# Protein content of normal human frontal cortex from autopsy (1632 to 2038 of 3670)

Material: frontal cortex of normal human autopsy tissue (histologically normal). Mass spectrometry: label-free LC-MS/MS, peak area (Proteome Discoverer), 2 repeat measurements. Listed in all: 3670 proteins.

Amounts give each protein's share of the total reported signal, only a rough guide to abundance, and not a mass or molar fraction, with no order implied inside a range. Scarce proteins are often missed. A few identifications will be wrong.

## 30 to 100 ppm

| symbol | name |
| --- | --- |
| ABI2 | Abl interactor 2 |
| ANXA1 | Annexin A1 |
| APPL1 | DCC-interacting protein 13-alpha |
| BRSK2 | Serine/threonine-protein kinase BRSK2 |
| C11orf68 | UPF0696 protein C11orf68 |
| CAMK1 | Calcium/calmodulin-dependent protein kinase type 1 |
| CHMP5 | Charged multivesicular body protein 5 |
| CTNND2 | Catenin delta-2 |
| CUL5 | Cullin-5 |
| DNAJC11 | DnaJ homolog subfamily C member 11 |
| EIF3A | Eukaryotic translation initiation factor 3 subunit A |
| EIF3J | Eukaryotic translation initiation factor 3 subunit J |
| ELOC | Elongin-C |
| ERC2 | ERC protein 2 |
| ERP44 | Endoplasmic reticulum resident protein 44 |
| FSD1L | FSD1-like protein |
| FUOM | Fucose mutarotase |
| GABARAPL1 | Gamma-aminobutyric acid receptor-associated protein-like 1 |
| GMPPB | Mannose-1-phosphate guanylyltransferase catalytic subunit beta |
| GMPR2 | GMP reductase 2 |
| GRIPAP1 | GRIP1-associated protein 1 |
| GRN | Progranulin |
| HNRNPA0 | Heterogeneous nuclear ribonucleoprotein A0 |
| LYPLA1 | Acyl-protein thioesterase 1 |
| MACROH2A2 | Core histone macro-H2A.2 |
| MPST | 3-mercaptopyruvate sulfurtransferase |
| NARS1 | Asparagine--tRNA ligase, cytoplasmic |
| NCKIPSD | NCK-interacting protein with SH3 domain |
| NECAB1 | N-terminal EF-hand calcium-binding protein 1 |
| NTRK3 | NT-3 growth factor receptor |
| PACS1 | Phosphofurin acidic cluster sorting protein 1 |
| PACSIN2 | Protein kinase C and casein kinase substrate in neurons protein 2 |
| PCYT2 | Ethanolamine-phosphate cytidylyltransferase |
| PDE1B | Dual specificity calcium/calmodulin-dependent 3',5'-cyclic nucleotide phosphodiesterase 1B |
| PFDN5 | Prefoldin subunit 5 |
| PLCXD3 | PI-PLC X domain-containing protein 3 |
| PLXNA1 | Plexin-A1 |
| PSMA2 | Proteasome subunit alpha type-2 |
| PSMC3 | 26S proteasome regulatory subunit 6A |
| PSMD7 | 26S proteasome non-ATPase regulatory subunit 7 |
| PSMD8 | 26S proteasome non-ATPase regulatory subunit 8 |
| PSMD9 | 26S proteasome non-ATPase regulatory subunit 9 |
| RMND1 | Required for meiotic nuclear division protein 1 homolog |
| ROCK2 | Rho-associated protein kinase 2 |
| RPL15 | Large ribosomal subunit protein eL15 |
| RPS11 | Small ribosomal subunit protein uS17 |
| SCAI | Protein SCAI |
| SCAMP3 | Secretory carrier-associated membrane protein 3 |
| SGTB | Small glutamine-rich tetratricopeptide repeat-containing protein beta |
| SHTN1 | Shootin-1 |
| SLC6A11 | Sodium- and chloride-dependent GABA transporter 3 |
| SUOX | Sulfite oxidase, mitochondrial |
| TBCD | Tubulin-specific chaperone D |
| TMEM30A | Cell cycle control protein 50A |

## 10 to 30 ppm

| symbol | protein name |
| --- | --- |
| ABCB8 | Mitochondrial potassium channel ATP-binding subunit |
| ABR | Active breakpoint cluster region-related protein |
| ACACA | Acetyl-CoA carboxylase 1 |
| ACAD9 | Complex I assembly factor ACAD9, mitochondrial |
| ACADM | Medium-chain specific acyl-CoA dehydrogenase, mitochondrial |
| ACADSB | Short/branched chain specific acyl-CoA dehydrogenase, mitochondrial |
| ACBD7 | Acyl-CoA-binding domain-containing protein 7 |
| ACOT9 | Acyl-coenzyme A thioesterase 9, mitochondrial |
| ACSS1 | Acetyl-coenzyme A synthetase 2-like, mitochondrial |
| ADIRF | Adipogenesis regulatory factor |
| ADPRS | ADP-ribosylhydrolase ARH3 |
| ADSS2 | Adenylosuccinate synthetase isozyme 2 |
| AGT | Angiotensinogen |
| AHNAK2 | Protein AHNAK2 |
| AIFM1 | Apoptosis-inducing factor 1, mitochondrial |
| AIMP1 | Aminoacyl tRNA synthase complex-interacting multifunctional protein 1 |
| AIMP2 | Aminoacyl tRNA synthase complex-interacting multifunctional protein 2 |
| AKR1C2 | Aldo-keto reductase family 1 member C2 |
| AKR1C3 | Aldo-keto reductase family 1 member C3 |
| AKT3 | RAC-gamma serine/threonine-protein kinase |
| AMER2 | APC membrane recruitment protein 2 |
| AMPD2 | AMP deaminase 2 |
| ANKFY1 | Rabankyrin-5 |
| ANKMY2 | Ankyrin repeat and MYND domain-containing protein 2 |
| ANKRD29 | Ankyrin repeat domain-containing protein 29 |
| AP1G1 | AP-1 complex subunit gamma-1 |
| APEX1 | DNA repair nuclease/redox regulator APEX1 |
| APLP1 | Amyloid beta precursor like protein 1 |
| APOL2 | Apolipoprotein L2 |
| APOOL | MICOS complex subunit MIC27 |
| ARHGAP26 | Rho GTPase-activating protein 26 |
| ARL2 | ADP-ribosylation factor-like protein 2 |
| ARPC3 | Actin-related protein 2/3 complex subunit 3 |
| ARRB1 | Beta-arrestin-1 |
| ATG3 | Ubiquitin-like-conjugating enzyme ATG3 |
| ATL2 | Atlastin-2 |
| ATP5IF1 | ATPase inhibitor, mitochondrial |
| B4GAT1 | Beta-1,4-glucuronyltransferase 1 |
| BAG5 | BAG family molecular chaperone regulator 5 |
| BCAS3 | BCAS3 microtubule associated cell migration factor |
| BPGM | Bisphosphoglycerate mutase |
| BROX | BRO1 domain-containing protein BROX |
| BTF3 | Transcription factor BTF3 |
| C2CD2 | C2 domain-containing protein 2 |
| C2CD5 | C2 domain-containing protein 5 |
| CA4 | Carbonic anhydrase 4 |
| CACNB3 | Voltage-dependent L-type calcium channel subunit beta-3 |
| CACNB4 | Voltage-dependent L-type calcium channel subunit beta-4 |
| CALU | Calumenin |
| CAMKK1 | Calcium/calmodulin-dependent protein kinase kinase 1 |
| CAMKK2 | Calcium/calmodulin-dependent protein kinase kinase 2 |
| CAMLG | Guided entry of tail-anchored proteins factor CAMLG |
| CAPS | Calcyphosin |
| CARNS1 | Carnosine synthase 1 |
| CARS1 | Cysteine--tRNA ligase, cytoplasmic |
| CASTOR2 | Cytosolic arginine sensor for mTORC1 subunit 2 |
| CCNY | Cyclin-Y |
| CDC42BPB | Serine/threonine-protein kinase MRCK beta |
| CDK1 | Cyclin-dependent kinase 1 |
| CDK14 | Cyclin-dependent kinase 14 |
| CDK15 | Cyclin-dependent kinase 15 |
| CDK17 | Cyclin-dependent kinase 17 |
| CDK2 | Cyclin-dependent kinase 2 |
| CDK4 | Cyclin-dependent kinase 4 |
| CDK6 | Cyclin-dependent kinase 6 |
| CDK9 | Cyclin-dependent kinase 9 |
| CDKN1B | Cyclin-dependent kinase inhibitor 1B |
| CDT1 | DNA replication factor Cdt1 |
| CETN2 | Centrin-2 |
| CHCHD6 | MICOS complex subunit MIC25 |
| CHMP4B | Charged multivesicular body protein 4b |
| CLPTM1 | Putative lipid scramblase CLPTM1 |
| CLSTN1 | Calsyntenin-1 |
| CNN3 | Calponin-3 |
| CNPY2 | Protein canopy homolog 2 |
| COPA | Coatomer subunit alpha |
| COPB2 | Coatomer subunit beta' |
| COPS5 | COP9 signalosome complex subunit 5 |
| CORO1B | Coronin-1B |
| CORO7 | Coronin-7 |
| COX17 | Cytochrome c oxidase copper chaperone |
| CP | Ceruloplasmin |
| CPE | Carboxypeptidase E |
| CROCC2 | Ciliary rootlet coiled-coil protein 2 |
| CUL2 | Cullin-2 |
| CUL3 | Cullin-3 |
| CZIB | CXXC motif containing zinc binding protein |
| DDX3Y | ATP-dependent RNA helicase DDX3Y |
| DDX6 | Probable ATP-dependent RNA helicase DDX6 |
| DIP2C | Disco-interacting protein 2 homolog C |
| DIRAS1 | GTP-binding protein Di-Ras1 |
| DMXL1 | DmX-like protein 1 |
| DNAJA1 | DnaJ homolog subfamily A member 1 |
| DNPH1 | 5-hydroxymethyl-dUMP N-hydrolase |
| DST | Dystonin |
| EIF1B | Eukaryotic translation initiation factor 1b |
| EIF3C | Eukaryotic translation initiation factor 3 subunit C |
| EIF4E | Eukaryotic translation initiation factor 4E |
| EPHA4 | Ephrin type-A receptor 4 |
| ERI3 | ERI1 exoribonuclease 3 |
| ERLEC1 | Endoplasmic reticulum lectin 1 |
| ESYT2 | Extended synaptotagmin-2 |
| ETHE1 | Persulfide dioxygenase ETHE1, mitochondrial |
| EXOC2 | Exocyst complex component 2 |
| FAHD1 | Oxaloacetate tautomerase FAHD1, mitochondrial |
| FAM114A2 | Protein FAM114A2 |
| FAM98B | Protein FAM98B |
| FCSK | L-fucose kinase |
| FDXR | NADPH:adrenodoxin oxidoreductase, mitochondrial |
| FGFR3 | Fibroblast growth factor receptor 3 |
| FGFR4 | Fibroblast growth factor receptor 4 |
| FGR | Tyrosine-protein kinase Fgr |
| FHIT | Bis(5'-adenosyl)-triphosphatase |
| FIBP | Acidic fibroblast growth factor intracellular-binding protein |
| FMNL3 | Formin-like protein 3 |
| FN3KRP | Ketosamine-3-kinase |
| G3BP2 | Ras GTPase-activating protein-binding protein 2 |
| GABBR1 | Gamma-aminobutyric acid type B receptor subunit 1 |
| GABRG2 | Gamma-aminobutyric acid receptor subunit gamma-2 |
| GAPVD1 | GTPase-activating protein and VPS9 domain-containing protein 1 |
| GAS7 | Growth arrest-specific protein 7 |
| GATM | Glycine amidinotransferase, mitochondrial |
| GC | Vitamin D-binding protein |
| GCLM | Glutamate--cysteine ligase regulatory subunit |
| GFER | FAD-linked sulfhydryl oxidase ALR |
| GGT7 | Glutathione hydrolase 7 |
| GK | Glycerol kinase |
| GK2 | Glycerol kinase 2 |
| GK3 | Glycerol kinase 3 |
| GLRX5 | Glutaredoxin-related protein 5, mitochondrial |
| GMPPA | Mannose-1-phosphate guanylyltransferase regulatory subunit alpha |
| GNG7 | Guanine nucleotide-binding protein G(I)/G(S)/G(O) subunit gamma-7 |
| GNS | N-acetylglucosamine-6-sulfatase |
| GPR37L1 | G-protein coupled receptor 37-like 1 |
| GPRIN1 | G protein-regulated inducer of neurite outgrowth 1 |
| GRK2 | Beta-adrenergic receptor kinase 1 |
| GRK3 | G protein-coupled receptor kinase 3 |
| GRM3 | Metabotropic glutamate receptor 3 |
| GSK3B | Glycogen synthase kinase-3 beta |
| GSTZ1 | Maleylacetoacetate isomerase |
| GUCY1A2 | Guanylate cyclase soluble subunit alpha-2 |
| GUCY1B1 | Guanylate cyclase soluble subunit beta-1 |
| HAPLN4 | Hyaluronan and proteoglycan link protein 4 |
| HARS1 | Histidine--tRNA ligase, cytoplasmic |
| HEBP2 | Heme-binding protein 2 |
| HLA-C | HLA class I histocompatibility antigen, C alpha chain |
| HMGA1 | High mobility group protein HMG-I/HMG-Y |
| HNRNPLL | Heterogeneous nuclear ribonucleoprotein L-like |
| HYCC2 | Hyccin 2 |
| IARS1 | Isoleucine--tRNA ligase, cytoplasmic |
| INPP1 | Inositol polyphosphate 1-phosphatase |
| IPO7 | Importin-7 |
| ITGB1 | Integrin beta-1 |
| ITIH4 | Inter-alpha-trypsin inhibitor heavy chain H4 |
| JAM3 | Junctional adhesion molecule C |
| KIAA1217 | Sickle tail protein homolog |
| KIF21B | Kinesin-like protein KIF21B |
| LAMTOR3 | Ragulator complex protein LAMTOR3 |
| LARS1 | Leucine--tRNA ligase, cytoplasmic |
| LCP1 | Plastin-2 |
| LGALS3 | Galectin-3 |
| LINGO1 | Leucine-rich repeat and immunoglobulin-like domain-containing nogo receptor-interacting protein 1 |
| LRSAM1 | E3 ubiquitin-protein ligase LRSAM1 |
| LSM2 | U6 snRNA-associated Sm-like protein LSm2 |
| LYPLAL1 | Lysophospholipase-like protein 1 |
| LZTFL1 | Leucine zipper transcription factor-like protein 1 |
| M6PR | Cation-dependent mannose-6-phosphate receptor |
| MAPK12 | Mitogen-activated protein kinase 12 |
| MAPK14 | Mitogen-activated protein kinase 14 |
| MAPK8 | Mitogen-activated protein kinase 8 |
| MARS1 | Methionine--tRNA ligase, cytoplasmic |
| MBLAC2 | Acyl-coenzyme A thioesterase MBLAC2 |
| MBNL1 | Muscleblind-like protein 1 |
| MCCC2 | Methylcrotonoyl-CoA carboxylase beta chain, mitochondrial |
| MCTS1 | Malignant T-cell-amplified sequence 1 |
| MFN1 | Mitofusin-1 |
| MINK1 | Misshapen-like kinase 1 |
| MPC2 | Mitochondrial pyruvate carrier 2 |
| MPDU1 | Mannose-P-dolichol utilization defect 1 protein |
| MPP1 | 55 kDa erythrocyte membrane protein |
| MPP2 | MAGUK p55 subfamily member 2 |
| MT1F | Metallothionein-1F |
| MTARC2 | Mitochondrial amidoxime reducing component 2 |
| MTFR1L | Mitochondrial fission regulator 1-like |
| MTX3 | Metaxin-3 |
| MVP | Major vault protein |
| MYL9 | Myosin regulatory light polypeptide 9 |
| MYLK | Myosin light chain kinase, smooth muscle |
| MYLK2 | Myosin light chain kinase 2, skeletal/cardiac muscle |
| MYLK3 | Myosin light chain kinase 3 |
| MYO18A | Unconventional myosin-XVIIIa |
| NAP1L5 | Nucleosome assembly protein 1-like 5 |
| NDRG1 | Protein NDRG1 |
| NDUFAB1 | Acyl carrier protein, mitochondrial |
| NDUFAF2 | NADH dehydrogenase [ubiquinone] 1 alpha subcomplex assembly factor 2 |
| NDUFB2 | NADH dehydrogenase [ubiquinone] 1 beta subcomplex subunit 2, mitochondrial |
| NECAB2 | N-terminal EF-hand calcium-binding protein 2 |
| NISCH | Nischarin |
| NMT1 | Glycylpeptide N-tetradecanoyltransferase 1 |
| NONO | Non-POU domain-containing octamer-binding protein |
| NOP56 | Nucleolar protein 56 |
| NPY | Pro-neuropeptide Y |
| NRBP1 | Nuclear receptor-binding protein |
| NT5C2 | Cytosolic purine 5'-nucleotidase |
| NUDCD2 | NudC domain-containing protein 2 |
| NUDT5 | ADP-sugar pyrophosphatase |
| OAT | Ornithine aminotransferase, mitochondrial |
| OGA | Protein O-GlcNAcase |
| OGT | UDP-N-acetylglucosamine--peptide N-acetylglucosaminyltransferase 110 kDa subunit |
| OLFM1 | Noelin |
| OSBPL2 | Oxysterol-binding protein-related protein 2 |
| OXSR1 | Serine/threonine-protein kinase OSR1 |
| PANK4 | 4'-phosphopantetheine phosphatase |
| PCDH1 | Protocadherin-1 |
| PCLO | Protein piccolo |
| PCSK1 | Neuroendocrine convertase 1 |
| PDK2 | [Pyruvate dehydrogenase (acetyl-transferring)] kinase isozyme 2, mitochondrial |
| PEX11B | Peroxisomal membrane protein 11B |
| PEX5L | PEX5-related protein |
| PFAS | Phosphoribosylformylglycinamidine synthase |
| PHAF1 | Phagosome assembly factor 1 |
| PHPT1 | 14 kDa phosphohistidine phosphatase |
| PIK3R1 | Phosphatidylinositol 3-kinase regulatory subunit alpha |
| PITHD1 | PITH domain-containing protein 1 |
| PLCD1 | 1-phosphatidylinositol 4,5-bisphosphate phosphodiesterase delta-1 |
| PLD3 | 5'-3' exonuclease PLD3 |
| PLEKHB1 | Pleckstrin homology domain-containing family B member 1 |
| PNPLA6 | Patatin-like phospholipase domain-containing protein 6 |
| POR | NADPH--cytochrome P450 reductase |
| PPP1R21 | Protein phosphatase 1 regulatory subunit 21 |
| PPP1R9B | Neurabin-2 |
| PPP2R5B | Serine/threonine-protein phosphatase 2A 56 kDa regulatory subunit beta isoform |
| PRKAA1 | 5'-AMP-activated protein kinase catalytic subunit alpha-1 |
| PRMT5 | Protein arginine N-methyltransferase 5 |
| PSMA1 | Proteasome subunit alpha type-1 |
| PSMD1 | 26S proteasome non-ATPase regulatory subunit 1 |
| PSMD6 | 26S proteasome non-ATPase regulatory subunit 6 |
| PSME1 | Proteasome activator complex subunit 1 |
| PTGR3 | Prostaglandin reductase 3 |
| PTK2B | Protein-tyrosine kinase 2-beta |
| PTP4A1 | Protein tyrosine phosphatase type IVA 1 |
| PTP4A2 | Protein tyrosine phosphatase type IVA 2 |
| PTPRF | Receptor-type tyrosine-protein phosphatase F |
| PTRH2 | Peptidyl-tRNA hydrolase 2, mitochondrial |
| PTRHD1 | Putative peptidyl-tRNA hydrolase PTRHD1 |
| RAB23 | Ras-related protein Rab-23 |
| RAB25 | Ras-related protein Rab-25 |
| RAB3GAP1 | Rab3 GTPase-activating protein catalytic subunit |
| RAB9B | Ras-related protein Rab-9B |
| RAD23A | UV excision repair protein RAD23 homolog A |
| RALY | RNA-binding protein Raly |
| RARS1 | Arginine--tRNA ligase, cytoplasmic |
| RBM39 | RNA-binding protein 39 |
| RCAN1 | Calcipressin-1 |
| RDH11 | Retinol dehydrogenase 11 |
| RETREG2 | Reticulophagy regulator 2 |
| RHEB | GTP-binding protein Rheb |
| RIDA | 2-iminobutanoate/2-iminopropanoate deaminase |
| RIMBP2 | RIMS-binding protein 2 |
| ROCK1 | Rho-associated protein kinase 1 |
| RPL18A | Large ribosomal subunit protein eL20 |
| RPL21 | Large ribosomal subunit protein eL21 |
| RPL28 | Large ribosomal subunit protein eL28 |
| RPL3 | Large ribosomal subunit protein uL3 |
| RPL36AL | Ribosomal protein eL42-like |
| RPL9 | Large ribosomal subunit protein uL6 |
| RPN2 | Dolichyl-diphosphooligosaccharide--protein glycosyltransferase subunit 2 |
| RPS10 | Small ribosomal subunit protein eS10 |
| RPS17 | Small ribosomal subunit protein eS17 |
| RPS4X | Small ribosomal subunit protein eS4, X isoform |
| RPS6KA3 | Ribosomal protein S6 kinase alpha-3 |
| RUNX2 | Runt-related transcription factor 2 |
| SCN2B | Sodium channel regulatory subunit beta-2 |
| SCN4A | Sodium channel protein type 4 subunit alpha |
| SCN9A | Sodium channel protein type 9 subunit alpha |
| SCP2 | Sterol carrier protein 2 |
| SH3GLB1 | Endophilin-B1 |
| SHANK3 | SH3 and multiple ankyrin repeat domains protein 3 |
| SHROOM3 | Protein Shroom3 |
| SLC12A4 | Solute carrier family 12 member 4 |
| SLC14A1 | Urea transporter 1 |
| SLC17A6 | Vesicular glutamate transporter 2 |
| SLC1A6 | Excitatory amino acid transporter 4 |
| SLC24A2 | Sodium/potassium/calcium exchanger 2 |
| SLC25A46 | Mitochondrial outer membrane protein SLC25A46 |
| SLC2A1 | Solute carrier family 2, facilitated glucose transporter member 1 |
| SLC2A13 | Proton myo-inositol cotransporter |
| SLC44A1 | Choline transporter-like protein 1 |
| SLC44A2 | Choline transporter-like protein 2 |
| SLC6A8 | Sodium- and chloride-dependent creatine transporter 1 |
| SLC9A1 | Sodium/hydrogen exchanger 1 |
| SNAPIN | SNARE-associated protein Snapin |
| SND1 | Staphylococcal nuclease domain-containing protein 1 |
| SNPH | Syntaphilin |
| SNRPC | U1 small nuclear ribonucleoprotein C |
| SNRPD2 | Small nuclear ribonucleoprotein Sm D2 |
| SNU13 | NHP2-like protein 1 |
| SNX2 | Sorting nexin-2 |
| SNX27 | Sorting nexin-27 |
| SNX4 | Sorting nexin-4 |
| SNX5 | Sorting nexin-5 |
| SNX6 | Sorting nexin-6 |
| SNX9 | Sorting nexin-9 |
| SORT1 | Sortilin |
| SPG7 | Mitochondrial inner membrane m-AAA protease component paraplegin |
| SRSF1 | Serine/arginine-rich splicing factor 1 |
| SSBP1 | Single-stranded DNA-binding protein, mitochondrial |
| STAM | Signal transducing adapter molecule 1 |
| STAT3 | Signal transducer and activator of transcription 3 |
| STRN3 | Striatin-3 |
| STUB1 | E3 ubiquitin-protein ligase CHIP |
| STXBP5L | Syntaxin-binding protein 5-like |
| SULT4A1 | Sulfotransferase 4A1 |
| SYPL1 | Synaptophysin-like protein 1 |
| TAF15 | TATA-binding protein-associated factor 2N |
| TCEAL3 | Transcription elongation factor A protein-like 3 |
| TCEAL5 | Transcription elongation factor A protein-like 5 |
| TERF2IP | Telomeric repeat-binding factor 2-interacting protein 1 |
| TIAM2 | Rho guanine nucleotide exchange factor TIAM2 |
| TIGAR | Fructose-2,6-bisphosphatase TIGAR |
| TIMM44 | Mitochondrial import inner membrane translocase subunit TIM44 |
| TIMM50 | Mitochondrial import inner membrane translocase subunit TIM50 |
| TIPRL | TIP41-like protein |
| TMEM126A | Transmembrane protein 126A |
| TMEM167A | Protein kish-A |
| TMX4 | Thioredoxin-related transmembrane protein 4 |
| TNPO1 | Transportin-1 |
| TNPO2 | Transportin-2 |
| TOM1 | Target of Myb1 membrane trafficking protein |
| TOMM22 | Mitochondrial import receptor subunit TOM22 homolog |
| TRAPPC3 | Trafficking protein particle complex subunit 3 |
| TRIM28 | Transcription intermediary factor 1-beta |
| TSN | Translin |
| TXNDC12 | Thioredoxin domain-containing protein 12 |
| TXNDC17 | Thioredoxin domain-containing protein 17 |
| UBA5 | Ubiquitin-like modifier-activating enzyme 5 |
| UBE2I | SUMO-conjugating enzyme UBC9 |
| UBE4A | Ubiquitin conjugation factor E4 A |
| UBQLN2 | Ubiquilin-2 |
| UBXN1 | UBX domain-containing protein 1 |
| UGGT1 | UDP-glucose:glycoprotein glucosyltransferase 1 |
| USO1 | General vesicular transport factor p115 |
| USP7 | Ubiquitin carboxyl-terminal hydrolase 7 |
| VPS4A | Vacuolar protein sorting-associated protein 4A |
| VPS4B | Vacuolar protein sorting-associated protein 4B |
| VPS52 | Vacuolar protein sorting-associated protein 52 homolog |
| WASF1 | Actin-binding protein WASF1 |
| WASL | Actin nucleation-promoting factor WASL |
| WDR37 | WD repeat-containing protein 37 |
| WDR81 | WD repeat-containing protein 81 |
| WNK2 | Serine/threonine-protein kinase WNK2 |
| XPNPEP1 | Xaa-Pro aminopeptidase 1 |
| XPO7 | Exportin-7 |